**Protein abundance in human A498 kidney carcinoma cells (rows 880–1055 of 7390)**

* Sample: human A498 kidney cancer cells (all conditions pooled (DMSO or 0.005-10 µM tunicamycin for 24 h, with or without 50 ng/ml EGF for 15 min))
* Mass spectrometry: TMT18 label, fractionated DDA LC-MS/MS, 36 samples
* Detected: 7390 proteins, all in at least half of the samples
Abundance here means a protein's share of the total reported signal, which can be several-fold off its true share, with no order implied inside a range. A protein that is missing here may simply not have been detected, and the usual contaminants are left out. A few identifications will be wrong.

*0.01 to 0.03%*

| gene | protein name |
| --- | --- |
| ACAD9 | Complex I assembly factor ACAD9, mitochondrial |
| ACSL3 | Fatty acid CoA ligase Acsl3 |
| ACTR1B | Beta-centractin |
| ADAM9 | Disintegrin and metalloproteinase domain-containing protein 9 |
| AK2 | Adenylate kinase 2, mitochondrial |
| AKR1C2 | Aldo-keto reductase family 1 member C2 |
| ANKFY1 | Rabankyrin-5 |
| ANLN | Anillin |
| ANP32A | Acidic leucine-rich nuclear phosphoprotein 32 family member A |
| ANXA7 | Annexin A7 |
| ARHGEF5 | Rho guanine nucleotide exchange factor 5 |
| ARL8B | ADP-ribosylation factor-like protein 8B |
| ARPC3 | Actin-related protein 2/3 complex subunit 3 |
| ARPC4 | Actin-related protein 2/3 complex subunit 4 |
| ATAD3A/ATAD3B | ATPase family AAA domain-containing protein 3A |
| ATP13A1 | Endoplasmic reticulum transmembrane helix translocase |
| BASP1 | Brain acid soluble protein 1 |
| BLMH | Bleomycin hydrolase |
| BPNT1 | 3'(2'),5'-bisphosphate nucleotidase 1 |
| BZW1 | eIF5-mimic protein 2 |
| C1QBP | Complement component 1 Q subcomponent-binding protein, mitochondrial |
| CA12 | Carbonic anhydrase 12 |
| CAPZA1 | F-actin-capping protein subunit alpha-1 |
| CEBPZ | CCAAT/enhancer-binding protein zeta |
| CES2 | Cocaine esterase |
| CLINT1 | Clathrin interactor 1 |
| CLUH | Clustered mitochondria protein homolog |
| CMBL | Carboxymethylenebutenolidase homolog |
| CRTAP | Cartilage-associated protein |
| CTPS1 | CTP synthase 1 |
| CUL3 | Cullin-3 |
| DBI | Acyl-CoA-binding protein |
| DDX18 | ATP-dependent RNA helicase DDX18 |
| DENND4C | DENN domain-containing protein 4C |
| DIP2B | Disco-interacting protein 2 homolog B |
| DKC1 | H/ACA ribonucleoprotein complex subunit DKC1 |
| DNAJC3 | DnaJ homolog subfamily C member 3 |
| DNAJC7 | DnaJ homolog subfamily C member 7 |
| DNM1L | Dynamin-1-like protein |
| DOCK7 | Dedicator of cytokinesis protein 7 |
| DTYMK | Thymidylate kinase |
| DYNC1I2 | Cytoplasmic dynein 1 intermediate chain 2 |
| EEF1A2 | Elongation factor 1-alpha 2 |
| EHBP1 | EH domain-binding protein 1 |
| EHD1 | EH domain-containing protein 1 |
| EHD4 | EH domain-containing protein 4 |
| EIF2A | Eukaryotic translation initiation factor 2A |
| EIF3D | Eukaryotic translation initiation factor 3 subunit D |
| EIF3J | Eukaryotic translation initiation factor 3 subunit J |
| ELAVL1 | ELAV-like protein 1 |
| ELOB | Elongin-B |
| EML4 | Echinoderm microtubule-associated protein-like 4 |
| EPS8 | Epidermal growth factor receptor kinase substrate 8 |
| ETF1 | Eukaryotic peptide chain release factor subunit 1 |
| FAT1 | Protocadherin Fat 1 |
| FDPS | Farnesyl pyrophosphate synthase |
| FKBP15 | FK506-binding protein 15 |
| FRYL | Protein furry homolog-like |
| GALK1 | Galactokinase |
| GALNT2 | Polypeptide N-acetylgalactosaminyltransferase 2 |
| GBP1 | Guanylate-binding protein 1 |
| GEMIN5 | Gem-associated protein 5 |
| GFPT2 | Glutamine--fructose-6-phosphate aminotransferase [isomerizing] 2 |
| GIGYF2 | GRB10-interacting GYF protein 2 |
| GLO1 | Lactoylglutathione lyase |
| GLYR1 | Cytokine-like nuclear factor N-PAC |
| GOLGA2 | Golgin subfamily A member 2 |
| GOT1 | Aspartate aminotransferase, cytoplasmic |
| GPC1 | Glypican-1 |
| GRPEL1 | GrpE protein homolog 1, mitochondrial |
| GTF2F2 | General transcription factor IIF subunit 2 |
| H2BC21/H2BC11/H2BC3/… | Histone H2B type 2-E |
| HGS | Hepatocyte growth factor-regulated tyrosine kinase substrate |
| HIP1 | Huntingtin-interacting protein 1 |
| HLA-C | HLA class I histocompatibility antigen, C alpha chain |
| HMOX2 | Heme oxygenase 2 |
| HPRT1 | Hypoxanthine-guanine phosphoribosyltransferase |
| IDE | Insulin-degrading enzyme |
| IFI16 | Gamma-interferon-inducible protein 16 |
| IGFBP3 | Insulin-like growth factor-binding protein 3 |
| IPO9 | Importin-9 |
| IRS2 | Insulin receptor substrate 2 |
| ITSN1 | Intersectin-1 |
| LETM1 | Mitochondrial proton/calcium exchanger protein |
| LUC7L3 | Luc7-like protein 3 |
| LUZP1 | Leucine zipper protein 1 |
| LY75 | Lymphocyte antigen 75 |
| MAP4K4 | Mitogen-activated protein kinase kinase kinase kinase 4 |
| MAP7D1 | MAP7 domain-containing protein 1 |
| ME1 | NADP-dependent malic enzyme |
| METAP1 | Methionine aminopeptidase 1 |
| MISP | Mitotic interactor and substrate of PLK1 |
| MLEC | Malectin |
| MOV10 | Helicase MOV-10 |
| MTAP | S-methyl-5'-thioadenosine phosphorylase |
| MTOR | Serine/threonine-protein kinase mTOR |
| MYL6B | Myosin light chain 6B |
| NAA10 | N-alpha-acetyltransferase 10 |
| NAP1L4 | Nucleosome assembly protein 1-like 4 |
| NCEH1 | Neutral cholesterol ester hydrolase 1 |
| NFKB2 | Nuclear factor NF-kappa-B p100 subunit |
| NLN | Neurolysin, mitochondrial |
| NMI | N-myc-interactor |
| NNMT | Nicotinamide N-methyltransferase |
| NOP58 | Nucleolar protein 58 |
| NPLOC4 | Nuclear protein localization protein 4 homolog |
| NR3C1 | Glucocorticoid receptor |
| NSFL1C | NSFL1 cofactor p47 |
| NUP107 | Nuclear pore complex protein Nup107 |
| OGDH | 2-oxoglutarate dehydrogenase complex component E1 |
| PALS2 | Protein PALS2 |
| PAPSS1 | Bifunctional 3'-phosphoadenosine 5'-phosphosulfate synthase 1 |
| PC | Pyruvate carboxylase, mitochondrial |
| PDAP1 | 28 kDa heat- and acid-stable phosphoprotein |
| PEBP1 | Phosphatidylethanolamine-binding protein 1 |
| PFKM | ATP-dependent 6-phosphofructokinase, muscle type |
| PGRMC1 | Membrane-associated progesterone receptor component 1 |
| PITPNA | Phosphatidylinositol transfer protein alpha isoform |
| PITPNB | Phosphatidylinositol transfer protein beta isoform |
| PMM2 | Phosphomannomutase 2 |
| PPP1R18 | Phostensin |
| PRMT5 | Protein arginine N-methyltransferase 5 |
| PRPS1 | Ribose-phosphate pyrophosphokinase 1 |
| PSMC6 | 26S proteasome regulatory subunit 10B |
| PSMD12 | 26S proteasome non-ATPase regulatory subunit 12 |
| PTK2 | Focal adhesion kinase 1 |
| PTPN1 | Tyrosine-protein phosphatase non-receptor type 1 |
| PTPN12 | Tyrosine-protein phosphatase non-receptor type 12 |
| PTPRF | Receptor-type tyrosine-protein phosphatase F |
| PUF60 | Poly(U)-binding-splicing factor PUF60 |
| RAB10 | Ras-related protein Rab-10 |
| RAB11B/RAB11A | Ras-related protein Rab-11B |
| RAB14 | Ras-related protein Rab-14 |
| RANGAP1 | Ran GTPase-activating protein 1 |
| RCC1 | Regulator of chromosome condensation |
| RIF1 | Telomere-associated protein RIF1 |
| RNASET2 | Ribonuclease T2 |
| RO60 | RNA-binding protein RO60 |
| RPL30 | Large ribosomal subunit protein eL30 |
| RPL34 | Large ribosomal subunit protein eL34 |
| RPL35 | Large ribosomal subunit protein uL29 |
| RPL37A | Large ribosomal subunit protein eL43 |
| RPS15 | Small ribosomal subunit protein uS19 |
| RPS24 | Small ribosomal subunit protein eS24 |
| RPS6KA3 | Ribosomal protein S6 kinase alpha-3 |
| RPS7 | Small ribosomal subunit protein eS7 |
| SAR1A | Small COPII coat GTPase SAR1A |
| SARS1 | Serine--tRNA ligase, cytoplasmic |
| SCRIB | Protein scribble homolog |
| SEC13 | Protein SEC13 homolog |
| SEC23B | Protein transport protein Sec23B |
| SF3A3 | Splicing factor 3A subunit 3 |
| SLIRP | SRA stem-loop-interacting RNA-binding protein, mitochondrial |
| SLK | STE20-like serine/threonine-protein kinase |
| SRC | Proto-oncogene tyrosine-protein kinase Src |
| SRSF3 | Serine/arginine-rich splicing factor 3 |
| SUPT6H | Transcription elongation factor SPT6 |
| TBC1D2 | TBC1 domain family member 2A |
| TJP2 | Tight junction protein 2 |
| TNS1 | Tensin-1 |
| TRIM16 | Tripartite motif-containing protein 16 |
| TRIP6 | Thyroid receptor-interacting protein 6 |
| TSR1 | Pre-rRNA-processing protein TSR1 homolog |
| TTLL12 | Tubulin--tyrosine ligase-like protein 12 |
| U2SURP | U2 snRNP-associated SURP motif-containing protein |
| UACA | Uveal autoantigen with coiled-coil domains and ankyrin repeats |
| UBA2 | SUMO-activating enzyme subunit 2 |
| UNC45A | Protein unc-45 homolog A |
| USP10 | Ubiquitin carboxyl-terminal hydrolase 10 |
| VAPB | Vesicle-associated membrane protein-associated protein B/C |
| WASHC5 | WASH complex subunit 5 |
| WDR3 | WD repeat-containing protein 3 |
| XPNPEP1 | Xaa-Pro aminopeptidase 1 |
| YLPM1 | YLP motif-containing protein 1 |
| YTHDF3 | YTH domain-containing family protein 3 |
| ZFR | Zinc finger RNA-binding protein |